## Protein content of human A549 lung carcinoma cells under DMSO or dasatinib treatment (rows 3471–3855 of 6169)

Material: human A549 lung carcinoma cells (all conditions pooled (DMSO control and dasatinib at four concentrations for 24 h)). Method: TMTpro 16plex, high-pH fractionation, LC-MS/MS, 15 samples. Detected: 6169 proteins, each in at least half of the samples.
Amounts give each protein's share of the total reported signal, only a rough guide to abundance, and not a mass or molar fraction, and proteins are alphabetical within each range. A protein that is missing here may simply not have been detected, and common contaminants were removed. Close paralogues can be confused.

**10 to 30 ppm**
AAGAB, Alpha- and gamma-adaptin-binding protein p34
ABCB6, ATP-binding cassette sub-family B member 6
ACTR5, Actin-related protein 5
ADD2, Beta-adducin
ADGRG6, Adhesion G-protein coupled receptor G6
ADISSP, Adipose-secreted signaling protein
AFAP1L2, Actin filament-associated protein 1-like 2
AFF4, AF4/FMR2 family member 4
AFTPH, Aftiphilin
AKAP8, A-kinase anchor protein 8
AKT1S1, Proline-rich AKT1 substrate 1
ANAPC16, Anaphase-promoting complex subunit 16
ANAPC2, Anaphase-promoting complex subunit 2
APIP, Methylthioribulose-1-phosphate dehydratase
APPL2, DCC-interacting protein 13-beta
ARHGAP17, Rho GTPase-activating protein 17
ARHGAP18, Rho GTPase-activating protein 18
ARHGAP5, Rho GTPase-activating protein 5
ARHGEF28, Rho guanine nucleotide exchange factor 28
ARID1B, AT-rich interactive domain-containing protein 1B
ARID2, AT-rich interactive domain-containing protein 2
ARL2BP, ADP-ribosylation factor-like protein 2-binding protein
AS3MT, Arsenite methyltransferase
ASAP2, Arf-GAP with SH3 domain, ANK repeat and PH domain-containing protein 2
ASRGL1, Isoaspartyl peptidase/L-asparaginase
ATG101, Autophagy-related protein 101
ATG16L1, Autophagy-related protein 16-1
ATOX1, Copper transport protein ATOX1
B4GALT4, Beta-1,4-galactosyltransferase 4
BAG5, BAG family molecular chaperone regulator 5
BAIAP2, BAR/IMD domain-containing adapter protein 2
BCAR1, Breast cancer anti-estrogen resistance protein 1
BCKDHA, 2-oxoisovalerate dehydrogenase subunit alpha, mitochondrial
BCL10, B-cell lymphoma/leukemia 10
BCL2L1, Bcl-2-like protein 1
BCS1L, Mitochondrial chaperone BCS1
BNIP1, Vesicle transport protein SEC20
C11orf68, UPF0696 protein C11orf68
C18orf32, UPF0729 protein C18orf32
C5orf24, UPF0461 protein C5orf24
CADM1, Cell adhesion molecule 1
CBLL1, E3 ubiquitin-protein ligase Hakai
CC2D1B, Coiled-coil and C2 domain-containing protein 1B
CCDC127, Coiled-coil domain-containing protein 127
CCDC91, Coiled-coil domain-containing protein 91
CCZ1/CCZ1B, Vacuolar fusion protein CCZ1 homolog
CDC20, Cell division cycle protein 20 homolog
CDC37L1, Hsp90 co-chaperone Cdc37-like 1
CDH1, Cadherin-1
CDK4, Cyclin-dependent kinase 4
CDK5, Cyclin-dependent kinase 5
CDK9, Cyclin-dependent kinase 9
CDKN2AIP, CDKN2A-interacting protein
CEP131, Centrosomal protein of 131 kDa
CEP350, Centrosome-associated protein 350
CEP43, Centrosomal protein 43
CHD3, Chromodomain-helicase-DNA-binding protein 3
CIAO1, Probable cytosolic iron-sulfur protein assembly protein CIAO1
CKB, Creatine kinase B-type
CLCC1, Chloride channel CLIC-like protein 1
CLGN, Calmegin
CLIP2, CAP-Gly domain-containing linker protein 2
CLPTM1L, Lipid scramblase CLPTM1L
CMIP, C-Maf-inducing protein
CNOT4, CCR4-NOT transcription complex subunit 4
CNOT9, CCR4-NOT transcription complex subunit 9
COG7, Conserved oligomeric Golgi complex subunit 7
COL1A1, Collagen alpha-1(I) chain
COMMD10, COMM domain-containing protein 10
COPS8, COP9 signalosome complex subunit 8
COQ9, Ubiquinone biosynthesis protein COQ9, mitochondrial
COX11, Cytochrome c oxidase assembly protein COX11, mitochondrial
CPT2, Carnitine O-palmitoyltransferase 2, mitochondrial
CRAT, Carnitine O-acetyltransferase
CREG1, Protein CREG1
CRELD2, Protein disulfide isomerase CRELD2
CROCC, Rootletin
CRTAP, Cartilage-associated protein
CST3, Cystatin-C
CTTNBP2NL, CTTNBP2 N-terminal-like protein
DAGLB, Diacylglycerol lipase-beta
DAP3, Small ribosomal subunit protein mS29
DCAF7, DDB1- and CUL4-associated factor 7
DCAF8, DDB1- and CUL4-associated factor 8
DCK, Deoxycytidine kinase
DCTN5, Dynactin subunit 5
DDAH1, N(G),N(G)-dimethylarginine dimethylaminohydrolase 1
DDI2, Protein DDI1 homolog 2
DDX31, ATP-dependent DNA helicase DDX31
DENND10/DENND10P1, DENN domain-containing protein 10
DENND4C, DENN domain-containing protein 4C
DHRS1, Dehydrogenase/reductase SDR family member 1
DNMBP, Dynamin-binding protein
DOCK1, Dedicator of cytokinesis protein 1
DPF2, Zinc finger protein ubi-d4
DUSP12, Dual specificity protein phosphatase 12
DVL2, Segment polarity protein dishevelled homolog DVL-2
ECM1, Extracellular matrix protein 1
EHMT2, Histone-lysine N-methyltransferase EHMT2
EIF1AD, Probable RNA-binding protein EIF1AD
ELOA, Elongin-A
ELP6, Elongator complex protein 6
ERGIC2, Endoplasmic reticulum-Golgi intermediate compartment protein 2
ERI3, ERI1 exoribonuclease 3
EVI5, Ecotropic viral integration site 5 protein homolog
EXD2, Exonuclease 3'-5' domain-containing protein 2
EXOC2, Exocyst complex component 2
EXOC3, Exocyst complex component 3
FAM114A2, Protein FAM114A2
FAM76B, Protein FAM76B
FAM83H, Protein FAM83H
FAR1, Fatty acyl-CoA reductase 1
FILIP1, Filamin-A-interacting protein 1
FRG1, Protein FRG1
GABPB1, GA-binding protein subunit beta-1
GALK2, N-acetylgalactosamine kinase
GALNT10, Polypeptide N-acetylgalactosaminyltransferase 10
GATAD2B, Transcriptional repressor p66-beta
GATB, Glutamyl-tRNA(Gln) amidotransferase subunit B, mitochondrial
GCDH, Glutaryl-CoA dehydrogenase, mitochondrial
GCSH, Glycine cleavage system H protein, mitochondrial
GDPGP1, GDP-D-glucose phosphorylase 1
GEMIN2, Gem-associated protein 2
GFER, FAD-linked sulfhydryl oxidase ALR
GINS1, DNA replication complex GINS protein PSF1
GINS3, DNA replication complex GINS protein PSF3
GIT2, ARF GTPase-activating protein GIT2
GLCE, D-glucuronyl C5-epimerase
GLDC, Glycine dehydrogenase (decarboxylating), mitochondrial
GMDS, GDP-mannose 4,6 dehydratase
GNAQ, Guanine nucleotide-binding protein G(q) subunit alpha
GOLGA7, Golgin subfamily A member 7
GPATCH11, G patch domain-containing protein 11
GPRIN3, G protein-regulated inducer of neurite outgrowth 3
GRAMD1B, Protein Aster-B
GTF2H2C/GTF2H2, General transcription factor IIH subunit 2-like protein
GTPBP6, Putative GTP-binding protein 6
GULP1, PTB domain-containing engulfment adapter protein 1
H1-2, Histone H1.2
HAUS7, HAUS augmin-like complex subunit 7
HDDC2, 5'-deoxynucleotidase HDDC2
HEATR5B, HEAT repeat-containing protein 5B
HERC5, E3 ISG15--protein ligase HERC5
HLCS, Biotin--protein ligase
HMCES, Abasic site processing protein HMCES
HMGN3, High mobility group nucleosome-binding domain-containing protein 3
HMMR, Hyaluronan mediated motility receptor
HPCAL1/HPCA, Hippocalcin-like protein 1
HSD17B8, (3R)-3-hydroxyacyl-CoA dehydrogenase
HSF1, Heat shock factor protein 1
HSPA12A, Heat shock 70 kDa protein 12A
HSPA6/HSPA7, Heat shock 70 kDa protein 6
IBA57, Iron-sulfur cluster assembly factor IBA57, mitochondrial
IBTK, Inhibitor of Bruton tyrosine kinase
IFIT5, Interferon-induced protein with tetratricopeptide repeats 5
IFT22, Intraflagellar transport protein 22 homolog
IMPA2, Inositol monophosphatase 2
INCENP, Inner centromere protein
INPPL1, Phosphatidylinositol 3,4,5-trisphosphate 5-phosphatase 2
INTS6, Integrator complex subunit 6
ISCA2, Iron-sulfur cluster assembly 2 homolog, mitochondrial
ITCH, E3 ubiquitin-protein ligase Itchy homolog
ITSN1, Intersectin-1
ITSN2, Intersectin-2
IVD, Isovaleryl-CoA dehydrogenase, mitochondrial
KANK1, KN motif and ankyrin repeat domain-containing protein 1
KGD4, Alpha-ketoglutarate dehydrogenase component 4
KIAA1191, Putative monooxygenase p33MONOX
KIF16B, Kinesin-like protein KIF16B
KIF1C, Kinesin-like protein KIF1C
KIFAP3, Kinesin-associated protein 3
LARS2, Leucine--tRNA ligase, mitochondrial
LCMT1, Leucine carboxyl methyltransferase 1
LLGL1, Lethal(2) giant larvae protein homolog 1
LLGL2, LLGL scribble cell polarity complex component 2
LPCAT2, Lysophosphatidylcholine acyltransferase 2
LRRC20, Leucine-rich repeat-containing protein 20
LRWD1, Leucine-rich repeat and WD repeat-containing protein 1
LSM7, U6 snRNA-associated Sm-like protein LSm7
LTV1, Protein LTV1 homolog
MADD, MAP kinase-activating death domain protein
MAGT1, Dolichyl-diphosphooligosaccharide--protein glycosyltransferase subunit MAGT1
MALT1, Mucosa-associated lymphoid tissue lymphoma translocation protein 1
MAP1S, Microtubule-associated protein 1S
MAP3K2, Mitogen-activated protein kinase kinase kinase 2
MAP4K4, Mitogen-activated protein kinase kinase kinase kinase 4
MAP4K5, Mitogen-activated protein kinase kinase kinase kinase 5
MED29, Mediator of RNA polymerase II transcription subunit 29
METTL16, RNA N(6)-adenosine-methyltransferase METTL16
MGAT1, Alpha-1,3-mannosyl-glycoprotein 2-beta-N-acetylglucosaminyltransferase
MICA, MHC class I polypeptide-related sequence A
MIF4GD, MIF4G domain-containing protein
MKLN1, Muskelin
MLH1, DNA mismatch repair protein Mlh1
MLST8, Target of rapamycin complex subunit LST8
MOV10, Helicase MOV-10
MPHOSPH8, M-phase phosphoprotein 8
MRPL9, Large ribosomal subunit protein bL9m
MRPS14, Small ribosomal subunit protein uS14m
MRPS24, Small ribosomal subunit protein uS3m
MSTO1, Protein misato homolog 1
MTMR9, Myotubularin-related protein 9
MUC5AC, Mucin-5AC
MYO5C, Unconventional myosin-Vc
NCAPG2, Condensin-2 complex subunit G2
NDUFB8, NADH dehydrogenase [ubiquinone] 1 beta subcomplex subunit 8, mitochondrial
NEDD1, Protein NEDD1
NELFA, Negative elongation factor A
NELFCD, Negative elongation factor C/D
NEO1, Neogenin
NEU1, Sialidase-1
NFAT5, Nuclear factor of activated T-cells 5
NKAP/NKAPL, NF-kappa-B-activating protein
NKIRAS2, NF-kappa-B inhibitor-interacting Ras-like protein 2
NOM1, Nucleolar MIF4G domain-containing protein 1
NOPCHAP1, NOP protein chaperone 1
NRP2, Neuropilin-2
NSL1, Kinetochore-associated protein NSL1 homolog
NSMCE1, Non-structural maintenance of chromosomes element 1 homolog
NUDCD3, NudC domain-containing protein 3
OFD1, Centriole and centriolar satellite protein OFD1
OGFOD1, Prolyl 3-hydroxylase OGFOD1
OGFR, Opioid growth factor receptor
OTUD4, OTU domain-containing protein 4
OTUD6B, Deubiquitinase OTUD6B
OVCA2, Esterase OVCA2
PALS2, Protein PALS2
PAM16, Mitochondrial import inner membrane translocase subunit TIM16
PAXX, Protein PAXX
PCBD2, Pterin-4-alpha-carbinolamine dehydratase 2
PCYT2, Ethanolamine-phosphate cytidylyltransferase
PDIA5, Protein disulfide-isomerase A5
PDLIM2, PDZ and LIM domain protein 2
PEF1, Peflin
PFKFB3, 6-phosphofructo-2-kinase/fructose-2,6-bisphosphatase 3
PHLDB2, Pleckstrin homology-like domain family B member 2
PHRF1, PHD and RING finger domain-containing protein 1
PI4K2A, Phosphatidylinositol 4-kinase type 2-alpha
PIAS1/PIAS2, E3 SUMO-protein ligase PIAS1
PIGS, GPI-anchor transamidase component PIGS
PLCB4, 1-phosphatidylinositol 4,5-bisphosphate phosphodiesterase beta-4
PLD1, Phospholipase D1
PLGRKT, Plasminogen receptor (KT)
PM20D2, Xaa-Arg dipeptidase
POFUT2, GDP-fucose protein O-fucosyltransferase 2
POLE4, DNA polymerase epsilon subunit 4
POLR1G, DNA-directed RNA polymerase I subunit RPA34
POLR2M, DNA-directed RNA polymerase II subunit GRINL1A
POM121/POM121C, Nuclear envelope pore membrane protein POM 121
POP5, Ribonuclease P/MRP protein subunit POP5
PPIP5K2, Inositol hexakisphosphate and diphosphoinositol-pentakisphosphate kinase 2
PPM1A, Protein phosphatase 1A
PPP1CC, Serine/threonine-protein phosphatase PP1-gamma catalytic subunit
PPP1R12C, Protein phosphatase 1 regulatory subunit 12C
PPP2R1B, Serine/threonine-protein phosphatase 2A 65 kDa regulatory subunit A beta isoform
PRAG1, Inactive tyrosine-protein kinase PRAG1
PRKCD, Protein kinase C delta type
PRORP, Mitochondrial ribonuclease P catalytic subunit
PRXL2A, Peroxiredoxin-like 2A
PSMB9, Proteasome subunit beta type-9
PTDSS2, Phosphatidylserine synthase 2
Q6ZSR9, Uncharacterized protein FLJ45252
QTRT2, Queuine tRNA-ribosyltransferase accessory subunit 2
RAB12, Ras-related protein Rab-12
RAB22A, Ras-related protein Rab-22A
RAB32, Ras-related protein Rab-32
RAB3D, Ras-related protein Rab-3D
RAB9A, Ras-related protein Rab-9A
RABEPK, Rab9 effector protein with kelch motifs
RABIF, Guanine nucleotide exchange factor MSS4
RABL3, Rab-like protein 3
RANBP10, Ran-binding protein 10
RAP2B, Ras-related protein Rap-2b
RASA1, Ras GTPase-activating protein 1
RBCK1, RanBP-type and C3HC4-type zinc finger-containing protein 1
RBM45, RNA-binding protein 45
RBM5, RNA-binding protein 5
RDH10, Retinol dehydrogenase 10
REPS1, RalBP1-associated Eps domain-containing protein 1
RHBDF2, Inactive rhomboid protein 2
RHOF, Rho-related GTP-binding protein RhoF
RICTOR, Rapamycin-insensitive companion of mTOR
RIN1, Ras and Rab interactor 1
RING1, E3 ubiquitin-protein ligase RING1
RNF121/RNF175, E3 ubiquitin ligase RNF121
RP2, Protein XRP2
RPTOR, Regulatory-associated protein of mTOR
RTN3, Reticulon-3
RUFY2, RUN and FYVE domain-containing protein 2
S100A13, Protein S100-A13
SAAL1, Protein SAAL1
SAP30, Histone deacetylase complex subunit SAP30
SAP30BP, SAP30-binding protein
SCRN2, Secernin-2
SDF2, Stromal cell-derived factor 2
SEC61B, Protein transport protein Sec61 subunit beta
SERF2, Small EDRK-rich factor 2
SHPK, Sedoheptulokinase
SIGMAR1, Sigma non-opioid intracellular receptor 1
SLC11A2, Natural resistance-associated macrophage protein 2
SLC25A20, Mitochondrial carnitine/acylcarnitine carrier protein
SLC25A46, Mitochondrial outer membrane protein SLC25A46
SLC38A2, Sodium-coupled neutral amino acid symporter 2
SLC39A10, Zinc transporter ZIP10
SLC44A1, Choline transporter-like protein 1
SLC4A7, Sodium bicarbonate cotransporter 3
SLC7A11, Cystine/glutamate transporter
SMARCAD1, SWI/SNF-related matrix-associated actin-dependent regulator of chromatin subfamily A containing DEAD/H box 1
SMN1, Survival motor neuron protein
SMTN, Smoothelin
SNTB2, Beta-2-syntrophin
SNX17, Sorting nexin-17
SNX4, Sorting nexin-4
SPATS2, Spermatogenesis-associated serine-rich protein 2
SPEN, Msx2-interacting protein
SPG7, Mitochondrial inner membrane m-AAA protease component paraplegin
SRBD1, S1 RNA-binding domain-containing protein 1
SRGAP2/SRGAP2C, SLIT-ROBO Rho GTPase-activating protein 2
SSNA1, Microtubule nucleation factor SSNA1
STAM2, Signal transducing adapter molecule 2
STX18, Syntaxin-18
STXBP1, Syntaxin-binding protein 1
STXBP4, Syntaxin-binding protein 4
SUMO3, Small ubiquitin-related modifier 3
SYNJ2, Synaptojanin-2
TAB1, TGF-beta-activated kinase 1 and MAP3K7-binding protein 1
TAF6, Transcription initiation factor TFIID subunit 6
TAOK3, Serine/threonine-protein kinase TAO3
TARBP2, RISC-loading complex subunit TARBP2
TMED1, Transmembrane emp24 domain-containing protein 1
TMEM209, Transmembrane protein 209
TMEM30A, Cell cycle control protein 50A
TMEM70, Transmembrane protein 70, mitochondrial
TMEM9, Proton-transporting V-type ATPase complex assembly regulator TMEM9
TMSB10, Thymosin beta-10
TMSB4X, Thymosin beta-4
TNFRSF1A, Tumor necrosis factor receptor superfamily member 1A
TNRC6B, Trinucleotide repeat-containing gene 6B protein
TP53BP2, Apoptosis-stimulating of p53 protein 2
TPBG, Trophoblast glycoprotein
TPPP3, Tubulin polymerization-promoting protein family member 3
TRABD, TraB domain-containing protein
TRAPPC11, Trafficking protein particle complex subunit 11
TRAPPC8, Trafficking protein particle complex subunit 8
TRIM21, E3 ubiquitin-protein ligase TRIM21
TRMT1, tRNA (guanine(26)-N(2))-dimethyltransferase
TRMT2A, tRNA (uracil-5-)-methyltransferase homolog A
TSPAN6, Tetraspanin-6
TSPYL1, Testis-specific Y-encoded-like protein 1
TSPYL5, Testis-specific Y-encoded-like protein 5
TUBGCP3, Gamma-tubulin complex component 3
TYMP, Thymidine phosphorylase
UBE2J1, Ubiquitin-conjugating enzyme E2 J1
UBL5, Ubiquitin-like protein 5
UBXN6, UBX domain-containing protein 6
UCKL1, Uridine-cytidine kinase-like 1
UHRF1, E3 ubiquitin-protein ligase UHRF1
UHRF2, E3 ubiquitin-protein ligase UHRF2
URB1, Nucleolar pre-ribosomal-associated protein 1
UTP23, rRNA-processing protein UTP23 homolog
VCPIP1, Deubiquitinating protein VCPIP1
VPS11, Vacuolar protein sorting-associated protein 11 homolog
VPS26B, Vacuolar protein sorting-associated protein 26B
VPS36, Vacuolar protein-sorting-associated protein 36
VRK2, Serine/threonine-protein kinase VRK2
WDR33, pre-mRNA 3' end processing protein WDR33
WDR48, WD repeat-containing protein 48
WDSUB1, WD repeat, SAM and U-box domain-containing protein 1
WFS1, Wolframin
WRNIP1, ATPase WRNIP1
YAF2, YY1-associated factor 2
YES1, Tyrosine-protein kinase Yes
YIF1A, Protein YIF1A
YIPF4, Protein YIPF4
ZC3H7A, Zinc finger CCCH domain-containing protein 7A
ZFC3H1, Zinc finger C3H1 domain-containing protein
ZFP91, E3 ubiquitin-protein ligase ZFP91
ZMIZ1, Zinc finger MIZ domain-containing protein 1
ZMYM3, Zinc finger MYM-type protein 3
ZNF512, Zinc finger protein 512
ZNF574, Zinc finger protein 574
ZNF624/ZNF480/ZNF569, Zinc finger protein 624
ZNF706, Zinc finger protein 706
ZNHIT3, Zinc finger HIT domain-containing protein 3
ZNHIT6, Box C/D snoRNA protein 1